Title: Mavs Mitochondrial antiviral-signaling protein in Mus musculus (entries 1 to 170 of 340)

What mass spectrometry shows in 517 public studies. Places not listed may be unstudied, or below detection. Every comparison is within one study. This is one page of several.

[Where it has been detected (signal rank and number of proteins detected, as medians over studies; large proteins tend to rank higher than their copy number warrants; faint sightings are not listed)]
- renal proximal tubule cells — #350 of 2000 (1 study)
- hepatoma cells — #730 of 8600 (1 study)
- muscle-tendon junction — #520 of 3400 (1 study)
- primary hepatocytes — #680 of 4900 (2 studies, 330 to 1000)
- hepatocytes — #620 of 3900 (5 studies, 230 to 1400)
- triceps brachii muscle — #490 of 2000 (1 study)
- soleus muscle — #660 of 3500 (8 studies, middle half 490 to 700)
- extensor digitorum longus muscle — #680 of 3400 (2 studies, 590 to 780)
- colon epithelium (Mus musculus with Citrobacter rodentium) — #1100 of 6300 (1 study)
- flexor digitorum brevis muscle — #560 of 1700 (1 study)
- astrocytes — #1200 of 6800 (2 studies, 1200 to 1300)
- liver — #1100 of 4800 (82 studies, middle half 890 to 1500)
- brown adipose tissue — #1100 of 4600 (9 studies, middle half 920 to 1500)
- osteoclasts — #910 of 3400 (1 study)
- heart infarct border zone — #860 of 2900 (1 study)
- muscle — #960 of 3500 (1 study)
- gonadal white adipocytes — #1500 of 7600 (1 study)
- intestinal epithelial cells — #1400 of 7300 (1 study)
- left ventricle — #1200 of 4800 (5 studies, 1100 to 1300)
- tendon — #1000 of 3600 (1 study)
- skeletal muscle — #1000 of 3600 (13 studies, middle half 850 to 1700)
- gastric epithelial cells — #1200 of 4400 (1 study)
- gastrocnemius muscle — #990 of 3100 (6 studies, 640 to 1900)
- liver-recruited macrophages — #1200 of 4600 (1 study)
- kidney tubules — #1400 of 6100 (2 studies, 1300 to 1500)
- distal colon — #1400 of 6000 (1 study)
- KP-1 cells — #1100 of 3600 (1 study)
- right ventricle — #1300 of 4900 (3 studies)
- macrophages — #1400 of 5500 (2 studies, 1300 to 1500)
- Th17 cells — #1500 of 6000 (1 study)
- peritoneal macrophages — #1600 of 6800 (1 study)
- quadriceps muscle — #1200 of 4000 (3 studies, 1000 to 1800)
- mast cells — #1500 of 6600 (1 study)
- proximal colon — #1500 of 5900 (1 study)
- IMG microglial cells — #1700 of 7700 (2 studies, 1300 to 2100)
- immortalized bone marrow-derived macrophages — #1300 of 4300 (4 studies, 1100 to 1300)
- intestine — #1700 of 7600 (3 studies, 1700 to 2200)
- cecum — #1300 of 4200 (1 study)
- C2C12 cells — #1600 of 6100 (2 studies, 1400 to 1800)
- ileum — #1600 of 6100 (1 study)
- liver endothelial cells — #1300 of 4100 (1 study)
- brain endothelial cells — #1500 of 4900 (4 studies, 1300 to 1900)
- aortic root — #1000 of 2400 (1 study)
- AML cells — #1600 of 5600 (1 study)
- tibialis anterior muscle — #940 of 2000 (3 studies, 670 to 1100)
- adipose tissue — #1700 of 6500 (1 study)
- rectus femoris muscle — #1100 of 2700 (1 study)
- BMA3.1A7 cells — #1600 of 5500 (1 study)
- liver sinusoidal endothelial cells — #1800 of 6500 (1 study)
- TtT/GF cells — #970 of 2000 (1 study)
- splenic red pulp macrophages — #1800 of 6400 (1 study)
- alveolar macrophages — #1400 of 4000 (1 study)
- heart — #1400 of 3700 (32 studies, middle half 960 to 1600)
- kidney cortex — #950 of 1700 (2 studies, 900 to 990)
- glomerulus — #1800 of 6300 (3 studies, 1100 to 2600)
- gonadal adipose tissue — #1800 of 6400 (1 study)
- cultured microglia — #2000 of 7000 (1 study)
- lung adenocarcinoma cells — #1700 of 5500 (1 study)
- stomach — #2100 of 7700 (3 studies, 1300 to 3200)
- J774A.1 cells — #1800 of 5900 (1 study)
- lymph node fibroblastic reticular cells — #1200 of 2800 (1 study)
- KPK cells — #1400 of 3700 (1 study)
- microglia — #1900 of 6100 (8 studies, middle half 1900 to 2400)
- C2C12 myotubes — #1500 of 3800 (3 studies, 1200 to 1800)
- skeletal muscle fibers — #990 of 1700 (2 studies, 890 to 1100)
- BV-2 cells — #1900 of 6000 (5 studies, 1500 to 3600)
- kidney — #1800 of 5500 (22 studies, middle half 1300 to 2700)
- subcutaneous white adipose tissue — #1900 of 6100 (3 studies, 1600 to 2300)
- colon epithelial cells — #1700 of 4700 (5 studies, 1500 to 3800)
- pancreas — #2200 of 7400 (2 studies, 1700 to 2600)
- heart left ventricle — #1400 of 3200 (6 studies, 610 to 2600)
- LLC cells — #1900 of 5500 (1 study)
- RIL-175 cells — #1100 of 1900 (1 study)
- Hoxb8 progenitor cells — #1800 of 4800 (1 study)
- lens — #1500 of 3200 (1 study)
- Hoxb8-derived macrophages — #1900 of 5100 (2 studies, 1400 to 2300)
- cancer-associated fibroblasts — #1900 of 5500 (1 study)
- ML-1 cells — #2200 of 7000 (1 study)
- LM3 cells — #2000 of 5800 (1 study)
- calvarial osteoblasts — #1800 of 4800 (1 study)
- immortalized macrophages — #1500 of 3400 (2 studies, 980 to 2100)
- bone marrow-derived macrophages — #1700 of 4300 (12 studies, middle half 1500 to 2300)
- intestinal organoids — #1800 of 4600 (3 studies, 1700 to 3100)
- spleen — #2100 of 6300 (12 studies, middle half 1600 to 3000)
- colon enterocytes — #1000 of 1500 (1 study)
- epididymal white adipose tissue — #2100 of 6200 (3 studies, 1400 to 3100)
- activated B cells — #2400 of 7800 (2 studies, 2200 to 2500)
- primary myoblasts — #1900 of 5000 (2 studies, 1900 to 2000)
- diaphragm — #2100 of 6100 (1 study)
- aorta — #1800 of 4200 (2 studies, 1700 to 1800)
- Ba/F3 cells — #2100 of 5700 (1 study)
- Y1 cells — #1600 of 3400 (1 study)
- fibroblasts — #2200 of 6400 (2 studies, 1100 to 3300)
- Paneth cells (Mus musculus with Salmonella enterica) — #1900 of 4600 (1 study)
- colon — #2200 of 6400 (4 studies, 1300 to 3900)
- Hepa 1-6 cells — #2200 of 6100 (2 studies, 2100 to 2300)
- Paneth cells — #1900 of 4600 (1 study)
- γδT17 cells — #2200 of 6100 (1 study)
- natural killer cells — #1900 of 4600 (2 studies, 1400 to 2400)
- lung tumor — #2000 of 5000 (2 studies, 1800 to 2200)
- embryonic cerebral cortex — #2100 of 5300 (1 study)
- subcutaneous adipose tissue — #2300 of 6200 (2 studies, 1900 to 2600)
- pancreatic cancer cells — #2400 of 7100 (1 study)
- marginal zone B cells — #2000 of 4900 (1 study)
- splenic marginal zone B cells — #2000 of 4900 (1 study)
- T cells — #2400 of 6800 (2 studies)
- 3T3-L1 adipocytes — #1600 of 3000 (1 study)
- CD4+ T cells — #2500 of 7100 (7 studies, 2000 to 2900)
- late 2-cell embryo — #2200 of 5200 (2 studies, 2000 to 2300)
- preCFU-E bone marrow progenitors — #2000 of 4400 (1 study)
- left atrium — #2200 of 5300 (2 studies, 1400 to 3000)
- spleen B cells — #2300 of 5900 (2 studies, 2100 to 2500)
- lineage-negative bone marrow cells — #1900 of 4000 (1 study)
- reticulocytes — #1400 of 2000 (1 study)
- cardiac endothelial cells — #1400 of 2100 (1 study)
- RAW264.7 cells — #2300 of 5300 (3 studies, 2200 to 2300)
- bone marrow-derived macrophages (Mus musculus with Mycobacterium avium) — #1400 of 2100 (1 study)
- visceral adipose tissue — #2500 of 6300 (2 studies, 2100 to 2900)
- naive CD8+ T cells — #2100 of 4700 (2 studies, 1800 to 2500)
- bone marrow monocytes — #2000 of 4100 (1 study)
- right atrium — #2300 of 5500 (2 studies, 1600 to 3100)
- CLU177 cells — #2000 of 4100 (1 study)
- small cell lung cancer cells — #2400 of 5700 (1 study)
- skin fibroblasts — #2300 of 5400 (1 study)
- GT1-7 cells — #1900 of 3700 (1 study)
- kidney abscess (Mus musculus with Staphylococcus aureus) — #1500 of 2100 (1 study)
- large intestine — #2700 of 7300 (1 study)
- cardiomyocytes — #2400 of 5800 (2 studies, 1700 to 3200)
- oocytes and preimplantation embryos — #1600 of 2600 (1 study)
- naive CD4+ T cells — #1500 of 2300 (2 studies, 1100 to 2000)
- late 1-cell embryo — #2300 of 5200 (2 studies, 2200 to 2500)
- embryonic stem cells — #2400 of 5500 (14 studies, middle half 2000 to 3100)
- glomeruli — #3200 of 9700 (1 study)
- submandibular gland — #2000 of 3900 (1 study)
- bone marrow pro/pre-B cells — #2100 of 4200 (1 study)
- jejunum — #2700 of 6700 (2 studies, 2300 to 3200)
- blood progenitor cells — #3000 of 8300 (1 study)
- peritoneal exudate cells — #2300 of 4700 (1 study)
- E0771 cells — #2600 of 6000 (1 study)
- muscle stem cells — #2600 of 5900 (2 studies, 2000 to 3200)
- B16-F10 cells — #2900 of 7400 (1 study)
- lung — #2600 of 6000 (16 studies, middle half 2200 to 3200)
- Pfa1 cells — #2200 of 4100 (1 study)
- leukemia stem cells — #2600 of 6100 (2 studies, 2500 to 2800)
- CD8+ T cells — #2800 of 6600 (13 studies, middle half 2000 to 3100)
- NCU10K cells — #2100 of 3600 (1 study)
- RAW264.7 cells (Mus musculus with Streptococcus suis) — #1800 of 2800 (1 study)
- full-grown oocytes — #2000 of 3400 (1 study)
- pancreatic islets — #3000 of 7200 (4 studies, 1300 to 4200)
- bEnd.3 cells — #2600 of 5300 (2 studies, 1900 to 3200)
- AML12 cells — #2300 of 4100 (3 studies, 2000 to 3700)
- sublingual gland — #2200 of 3900 (1 study)
- ovary — #3000 of 6900 (2 studies, 2200 to 3800)
- colon (Mus musculus with Citrobacter rodentium) — #2500 of 4700 (1 study)
- induced regulatory T cells — #2200 of 3800 (1 study)
- cytotoxic T cells — #2900 of 6600 (5 studies, 2200 to 3400)
- forebrain — #3200 of 7600 (1 study)
- embryonic fibroblasts — #2700 of 5300 (24 studies, middle half 2000 to 3400)
- neural stem cells — #3000 of 6500 (2 studies, 2000 to 3900)
- kidney medullary cells — #2400 of 4200 (1 study)
- preosteoclasts — #2800 of 5600 (1 study)
- NIH-3T3 cells — #2700 of 5300 (6 studies, 1400 to 4000)
- circle of Willis — #2400 of 4000 (1 study)
- pericytes — #2700 of 5000 (1 study)
- Th2 cells — #3200 of 7200 (2 studies, 3000 to 3400)
- Neuro-2a cells — #3100 of 6900 (3 studies, 1100 to 4200)
- retinal progenitor cells — #2600 of 4700 (1 study)
- MII oocytes — #2800 of 5200 (2 studies, 2300 to 3200)
- spinal cord stem cell cultures — #2700 of 4900 (1 study)
- CGR8 cells — #3000 of 6000 (1 study)